Homo sapiens DCTN3 (Dynactin subunit 3) (entries 1 to 267 of 803)

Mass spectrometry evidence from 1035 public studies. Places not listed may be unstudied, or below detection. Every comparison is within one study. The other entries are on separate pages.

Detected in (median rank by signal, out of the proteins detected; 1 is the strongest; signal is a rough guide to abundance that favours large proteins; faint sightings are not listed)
blastocyst  rank 17 of 5800 (1 study)
germinal vesicle oocytes  rank 49 of 6000 (1 study)
2-cell embryo  rank 52 of 6100 (1 study)
iPSC-derived dopaminergic neurons  rank 430 of 8800 (1 study)
IMR-90 cells  rank 520 of 7500 (1 study)
telencephalic organoids  rank 540 of 5900 (1 study)
medulloblastoma tumor  rank 660 of 8300 (1 study)
femoral artery  rank 490 of 3600 (1 study)
iPSC-derived midbrain dopaminergic neurons  rank 690 of 6800 (2 studies, 580 to 790)
differentiated neural progenitor cells  rank 650 of 5900 (1 study)
neurons  rank 750 of 5800 (1 study)
mesangial cells  rank 820 of 6800 (1 study)
substantia nigra  rank 700 of 4800 (3 studies, 680 to 1500)
temporal cortex  rank 710 of 4800 (2 studies, 690 to 730)
osteoblasts  rank 870 of 7100 (1 study)
middle temporal gyrus  rank 590 of 3200 (1 study)
double-positive cells  rank 810 of 5800 (1 study)
nasal mucosa  rank 680 of 4000 (1 study)
sensorimotor cortex  rank 620 of 3200 (1 study)
LX-2 cells  rank 960 of 7300 (2 studies, 710 to 1200)
pancreatic neuroendocrine neoplasm  rank 980 of 7000 (1 study)
iPSC-derived astrocytes (Homo sapiens with JC polyomavirus)  rank 1000 of 7600 (1 study)
LPS141 cells  rank 980 of 6600 (1 study)
lymphoma cell lines  rank 1200 of 9100 (1 study)
BT40 cells  rank 860 of 4600 (1 study)
dermal microvascular endothelial cells  rank 1000 of 6700 (2 studies, 1000 to 1100)
Mast97 cells  rank 1200 of 8700 (1 study)
cardiac endothelial cells  rank 1200 of 8400 (1 study)
coronary artery endothelial cells  rank 920 of 4800 (2 studies, 620 to 1200)
melanoma  rank 1100 of 7300 (3 studies, 990 to 2300)
143B cells  rank 920 of 4500 (1 study)
MAST109 cells  rank 1300 of 8700 (1 study)
liver endothelial cells  rank 1300 of 8400 (1 study)
teratoma  rank 820 of 3400 (1 study)
umbilical vein endothelial cells  rank 1100 of 5900 (3 studies, 1100 to 2100)
synovial membrane  rank 1200 of 7000 (1 study)
skin-derived mast cells  rank 910 of 4100 (1 study)
temporal artery  rank 930 of 4200 (1 study)
SCC61 cells  rank 820 of 3300 (1 study)
white matter  rank 730 of 2600 (5 studies, 650 to 2100)
brain endothelial cells  rank 1300 of 8500 (1 study)
cultured adipocytes  rank 1100 of 6000 (1 study)
blood outgrowth endothelial cells  rank 1300 of 8300 (1 study)
iPSC-derived neuronal cells  rank 1300 of 7600 (1 study)
blood platelets  rank 740 of 2600 (4 studies, 570 to 2700)
interventricular septum  rank 1100 of 5400 (1 study)
dentate gyrus  rank 1000 of 4900 (1 study)
induced neurons  rank 1100 of 5900 (5 studies, 860 to 2600)
EA.hy926 cells  rank 1300 of 7900 (2 studies, 1200 to 1400)
stratum corneum  rank 910 of 3500 (1 study)
tumor  rank 1200 of 6200 (1 study)
kidney endothelial cells  rank 1400 of 8500 (1 study)
SaOS-2 cells  rank 1100 of 5400 (2 studies, 870 to 1400)
medulloblastoma  rank 1400 of 7700 (2 studies, 640 to 2100)
brain organoids (Homo sapiens with Oropouche virus)  rank 1100 of 5200 (1 study)
A549 cells (Homo sapiens with Simian adenovirus Y25 with Severe acute respiratory syndrome coronavirus 2)  rank 1300 of 6400 (1 study)
neural progenitor cells  rank 1300 of 6500 (4 studies, 1000 to 1800)
T24 cells  rank 1200 of 5700 (3 studies, 1100 to 2200)
cerebral cortex  rank 1200 of 5500 (5 studies, 920 to 3000)
lung endothelial cells  rank 1500 of 8500 (1 study)
microglia  rank 1400 of 7200 (1 study)
MCF7 and T47D cells  rank 1400 of 7400 (1 study)
HUVEC  rank 1300 of 6500 (5 studies, 730 to 1500)
stem cell-derived islets  rank 1100 of 4700 (1 study)
cerebellar white matter  rank 490 of 890 (1 study)
endothelial colony forming cells  rank 1500 of 8300 (1 study)
KCNR cells  rank 1600 of 8700 (1 study)
bone marrow mesenchymal stem cells  rank 1200 of 5500 (2 studies, 1000 to 1400)
SK-OV-3 cells  rank 1200 of 4800 (3 studies, 1100 to 1300)
osteosarcoma cells  rank 1400 of 7100 (1 study)
occipital artery  rank 1100 of 4200 (1 study)
striatum  rank 490 of 840 (1 study)
aortic endothelial cells  rank 1300 of 6100 (2 studies, 1300 to 1400)
SK-MEL-147 cells  rank 1500 of 8000 (1 study)
macrophages  rank 1000 of 3600 (2 studies, 840 to 1200)
gingival crevicular fluid (Homo sapiens with microbial community)  rank 840 of 2500 (1 study)
kidney tubular epithelial cells  rank 1600 of 9200 (1 study)
pancreatic islets  rank 1300 of 5800 (2 studies, 1100 to 1600)
platelets  rank 1000 of 3300 (6 studies, 640 to 1100)
myoblasts (Homo sapiens with Zika virus)  rank 1000 of 3300 (1 study)
ARPE-19 cells  rank 1400 of 6600 (2 studies, 1100 to 1700)
HEK293 Flp-In cells  rank 1600 of 8400 (1 study)
cardiac fibroblasts  rank 1100 of 3900 (1 study)
mobilized peripheral blood CD34+ cells  rank 1600 of 8300 (1 study)
OKF6/TERT1 cells  rank 1100 of 4100 (1 study)
prefrontal cortex  rank 1300 of 5100 (2 studies, 1100 to 1400)
lung  rank 1300 of 5300 (6 studies, 770 to 2200)
kidney tubules  rank 1200 of 5000 (1 study)
Flp-In 293 cells  rank 1500 of 7700 (1 study)
MRC-5 cells  rank 1200 of 4700 (2 studies, 930 to 1500)
H460 cells  rank 1400 of 6500 (1 study)
pancreatic tumor  rank 1600 of 8200 (2 studies, 1600 to 1700)
parietal cortex  rank 1100 of 3700 (1 study)
exocrine pancreas  rank 1400 of 5800 (2 studies, 1300 to 1400)
bone marrow plasma cells  rank 1400 of 5900 (1 study)
hematopoietic stem cells  rank 1100 of 3500 (1 study)
SK-MEL-2 cells  rank 1500 of 6600 (1 study)
skin organoid epidermis  rank 1500 of 7100 (1 study)
Huh7 xenograft tumor (Homo sapiens with Mus musculus)  rank 1200 of 4400 (1 study)
SH-SY5Y cells  rank 1600 of 7500 (11 studies, middle half 1200 to 1700)
AC16 cells  rank 1500 of 6500 (2 studies, 1300 to 1600)
cardiac organoids  rank 1300 of 5200 (2 studies, 680 to 2000)
prostate cancer organoids  rank 1500 of 7100 (1 study)
Panc-1 cells  rank 1400 of 5900 (7 studies, 900 to 3000)
NIH:OVCAR-3 cells  rank 1300 of 4900 (1 study)
fibroblasts (Homo sapiens with human cytomegalovirus)  rank 1500 of 6600 (1 study)
U-87 MG cells  rank 1300 of 5200 (4 studies, 690 to 1800)
GSC456 glioblastoma stem cells  rank 1600 of 7000 (1 study)
myoblasts  rank 1100 of 3400 (1 study)
astrocytes  rank 1200 of 4000 (3 studies, 1100 to 2400)
synovial fibroblasts  rank 1200 of 4100 (2 studies, 650 to 1700)
epidermis of skin equivalent  rank 1100 of 3700 (1 study)
KM12C cells  rank 1500 of 6800 (1 study)
frontal cortex  rank 1100 of 3700 (5 studies, 600 to 1800)
limbal epithelial stem cells  rank 1200 of 4100 (1 study)
JSQ-3 cells  rank 1100 of 3300 (1 study)
NCI-H1975 cells  rank 1700 of 7900 (1 study)
OVSAHO cells  rank 1300 of 5000 (1 study)
ReN-derived astrocytes  rank 920 of 2300 (1 study)
medial ganglionic eminence  rank 530 of 760 (1 study)
gingival fibroblasts (Homo sapiens with Human alphaherpesvirus 1)  rank 1400 of 5200 (1 study)
dorsal subventricular zone  rank 540 of 770 (1 study)
leukemic stem/progenitor cells  rank 1700 of 7800 (1 study)
PANC-1 and stellate cell co-culture  rank 910 of 2200 (1 study)
HMEC-1 cells  rank 1100 of 3300 (1 study)
HCC1937 cells  rank 1200 of 4100 (1 study)
red blood cells  rank 580 of 880 (2 studies, 540 to 620)
dental pulp stem cells  rank 1300 of 4400 (1 study)
meningioma  rank 900 of 2100 (1 study)
neural retina  rank 560 of 810 (1 study)
fibroblasts  rank 1600 of 6800 (5 studies, 610 to 2200)
T-ALL cells  rank 1700 of 7500 (1 study)
fibroblastic foci  rank 880 of 2000 (2 studies, 860 to 900)
embryonic stem cells  rank 1800 of 8100 (4 studies, 1500 to 2900)
giant cell tumor of bone cells  rank 1700 of 7000 (1 study)
BJ-5ta cells  rank 1600 of 6400 (1 study)
lentoid bodies  rank 1800 of 8700 (1 study)
left ventricle myocardium  rank 1000 of 2800 (1 study)
tear fluid  rank 1100 of 3100 (3 studies, 1000 to 1100)
cerebellar cortex  rank 670 of 1100 (2 studies, 540 to 800)
occipital cortex  rank 1200 of 3800 (1 study)
colorectal adenoma  rank 1400 of 5200 (2 studies, 980 to 1900)
iPSC-derived neural cells  rank 1800 of 8300 (1 study)
carotid atherosclerotic plaque  rank 1100 of 3000 (2 studies, 850 to 1400)
myotubes  rank 1400 of 4800 (1 study)
luminal progenitor cells  rank 1500 of 5800 (1 study)
BLM cells  rank 1800 of 7700 (1 study)
pancreatic stellate cells  rank 1300 of 4200 (1 study)
SK-N-BE(2) cells  rank 1600 of 6600 (2 studies, 1200 to 2000)
MRC-5 cells (Homo sapiens with Simian adenovirus Y25 with Severe acute respiratory syndrome coronavirus 2)  rank 1600 of 5900 (1 study)
skeletal muscle organoids  rank 620 of 920 (1 study)
jejunal enterocytes  rank 1600 of 6200 (1 study)
colon goblet cells  rank 1700 of 6800 (1 study)
LN-18 cells  rank 970 of 2300 (1 study)
skin  rank 1300 of 4100 (6 studies, 910 to 2200)
Merkel cell carcinoma xenograft tumor (Homo sapiens with Mus musculus)  rank 2100 of 11000 (1 study)
skull  rank 1300 of 4200 (2 studies, 840 to 1800)
sperm  rank 1000 of 2600 (9 studies, middle half 1000 to 1100)
bone marrow mesenchymal stromal cells  rank 1400 of 4800 (2 studies, 1200 to 1600)
dermal fibroblasts  rank 1500 of 5700 (9 studies, middle half 1300 to 1700)
ES-2 cells  rank 1400 of 4800 (1 study)
HEL cells  rank 1500 of 5500 (1 study)
hepatic stellate cells  rank 1700 of 6400 (1 study)
SNU-C5 cells (Homo sapiens with Escherichia coli)  rank 2000 of 9100 (1 study)
brain microvascular endothelial cells  rank 1400 of 4900 (5 studies, 1300 to 2700)
HFFF-TERT fibroblasts (Homo sapiens with Human betaherpesvirus 5)  rank 1700 of 7000 (2 studies, 1700 to 1800)
lung microvascular endothelial cells  rank 1400 of 4600 (1 study)
cartilage chondrocytes  rank 1200 of 3100 (1 study)
brain  rank 1400 of 4500 (4 studies, 1000 to 2300)
valve interstitial cells  rank 1800 of 7600 (1 study)
Ishikawa cells  rank 1700 of 6800 (1 study)
medulla oblongata  rank 1100 of 2900 (1 study)
SNU-C5 cells  rank 1900 of 8000 (1 study)
SW1463 cells  rank 1900 of 8600 (1 study)
brainstem  rank 1300 of 4000 (1 study)
HFFF2 cells (Homo sapiens with Human betaherpesvirus 5)  rank 1700 of 6800 (1 study)
HFF-1 cells  rank 1400 of 4700 (4 studies, 880 to 1700)
CD4+ CAR-T cells  rank 1500 of 5100 (1 study)
aortic valve  rank 1300 of 3800 (1 study)
testis  rank 1600 of 5700 (1 study)
cerebral organoids  rank 1700 of 6100 (7 studies, 840 to 2800)
TT cells  rank 1900 of 8100 (1 study)
KM12SM cells  rank 1700 of 6700 (1 study)
VL-17A cells  rank 1700 of 6100 (1 study)
pelvis bone marrow  rank 1600 of 5500 (1 study)
neural stem cells  rank 2000 of 8400 (2 studies, 1400 to 2500)
JeKo-1 cells  rank 1600 of 5500 (1 study)
cancer-associated fibroblasts  rank 1700 of 6700 (2 studies, 1600 to 1900)
SKOV3-IP1 cells  rank 1700 of 6300 (1 study)
imBMEP-A cells  rank 1300 of 3500 (1 study)
iPSC-derived cardioids  rank 1400 of 4600 (1 study)
HFFF2 cells  rank 1800 of 6700 (1 study)
H1299 cells  rank 1800 of 7300 (3 studies, 1100 to 2300)
CaOV3 cells  rank 1500 of 5000 (1 study)
NCI-H292 cells  rank 1700 of 6000 (1 study)
U1 cells (Homo sapiens with Human immunodeficiency virus 1)  rank 1700 of 6400 (1 study)
bone marrow stromal cells  rank 1100 of 2800 (2 studies, 910 to 1400)
skin fibroblasts  rank 1400 of 4400 (7 studies, 620 to 1800)
liver sinusoidal endothelial cells  rank 1800 of 6800 (1 study)
HCT-15 cells  rank 1700 of 5900 (2 studies, 690 to 2600)
iPSC-derived neurons  rank 1800 of 6600 (5 studies, 1200 to 3000)
A431/CCKBR cells  rank 1300 of 3500 (1 study)
monocyte-derived macrophages  rank 1600 of 5700 (7 studies, 1300 to 3000)
EBC-1 cells  rank 1800 of 7100 (1 study)
Huh7 cells (Homo sapiens with SARS coronavirus)  rank 1700 of 6500 (1 study)
neuroblastoma cells  rank 1300 of 3800 (1 study)
iPSC-derived microglia  rank 1800 of 6500 (3 studies, 1500 to 2500)
glomerulus  rank 1100 of 2700 (2 studies, 920 to 1400)
GAMG cells  rank 1800 of 7000 (2 studies, 1800 to 1900)
MOLT-4 cells  rank 1600 of 5600 (2 studies, 1500 to 1800)
low-grade serous ovarian carcinoma cell lines  rank 1600 of 5500 (1 study)
A431 cells  rank 2000 of 7900 (3 studies, 1700 to 3100)
blood neutrophils  rank 1400 of 4000 (7 studies, 600 to 1800)
cortical neurons  rank 1000 of 2200 (1 study)
anterior lens capsule  rank 1600 of 5500 (1 study)
cholangiocytes  rank 1900 of 7500 (1 study)
RPE1 cells  rank 1400 of 3800 (4 studies, 1200 to 1700)
pheochromocytoma cells  rank 1300 of 3600 (1 study)
colon organoids  rank 1900 of 7500 (1 study)
SW480 cells  rank 1900 of 6900 (7 studies, 1000 to 2700)
HFFF-TERT fibroblasts (Homo sapiens with human cytomegalovirus)  rank 1900 of 7300 (1 study)
iPSC-derived cardiomyocytes  rank 1700 of 6100 (6 studies, 1500 to 4300)
KURAMOCHI cells  rank 1600 of 5100 (1 study)
articular chondrocytes  rank 1900 of 7200 (1 study)
oral squamous cell carcinoma tissue  rank 920 of 1700 (1 study)
peripheral blood mononuclear cells  rank 1800 of 6100 (4 studies, 720 to 1900)
rectal cancer  rank 1400 of 4000 (1 study)
Purkinje cells  rank 1300 of 3400 (1 study)
Tig120 fibroblasts  rank 1300 of 3500 (1 study)
colon submucosa/wall  rank 1300 of 3000 (1 study)
urinary bladder  rank 1600 of 4600 (1 study)
SK-N-SH cells (Homo sapiens with West Nile virus)  rank 1300 of 3200 (1 study)
subcutaneous adipose tissue  rank 1300 of 3100 (4 studies, 1000 to 2500)
aortic smooth muscle cells  rank 1700 of 5300 (1 study)
A673 cells  rank 1800 of 5900 (2 studies, 1600 to 1900)
sputum  rank 1000 of 2000 (1 study)
ovarian clear cell carcinoma cells  rank 1800 of 6100 (1 study)
cortical organoids  rank 1600 of 4900 (4 studies, 1100 to 2000)
DU145 cells  rank 1800 of 6200 (2 studies, 1400 to 2200)
HFFF-TERT fibroblasts (Homo sapiens with Vaccinia virus)  rank 1900 of 6900 (2 studies, 1500 to 2300)
HPAF-II cells  rank 1000 of 1900 (1 study)
Jurkat cells  rank 1800 of 6200 (17 studies, middle half 1100 to 2000)
skeletal muscle  rank 1300 of 2900 (4 studies, 900 to 1500)
SK-N-SH cells (Homo sapiens with Severe acute respiratory syndrome coronavirus 2)  rank 1600 of 4600 (1 study)
lung tumor  rank 1900 of 6600 (3 studies, 1900 to 2100)
HFFF-TERT fibroblasts  rank 2000 of 6900 (2 studies, 1500 to 2400)
meninges  rank 1200 of 2800 (2 studies, 1200 to 1300)
olfactory neuroepithelial cells  rank 1300 of 2900 (1 study)
patient-derived glioblastoma cells  rank 1500 of 4100 (1 study)
choroid plexus organoids  rank 1900 of 6300 (1 study)
HT-1080 cells  rank 1900 of 6600 (4 studies, 1000 to 2700)
hTERT RPE-1 cells  rank 2000 of 7100 (3 studies, 1800 to 2800)
left atrium  rank 1700 of 5300 (1 study)
foreskin fibroblasts  rank 1700 of 5100 (2 studies, 1600 to 1800)
jejunal enteroids  rank 1900 of 6700 (1 study)
HEK293 cells  rank 1900 of 6600 (39 studies, middle half 1600 to 2600)
BT-549 cells  rank 1800 of 5900 (4 studies, 970 to 2400)
CD8+ CAR-T cells  rank 1900 of 6400 (1 study)
epidermis  rank 1200 of 2600 (1 study)
skull bone marrow  rank 1600 of 4300 (1 study)
T-REx-293 cells  rank 2000 of 7100 (2 studies, 1800 to 2200)
JHOC-5 cells  rank 2000 of 6900 (2 studies, 1900 to 2100)
HAP1 cells  rank 2000 of 7100 (10 studies, middle half 1900 to 2800)
ECRF24 cells  rank 1400 of 3300 (1 study)
U2OS cells  rank 1800 of 5400 (17 studies, middle half 1300 to 2200)
cerebellum  rank 1500 of 3700 (5 studies, 1000 to 2100)
vertebra  rank 1800 of 5700 (1 study)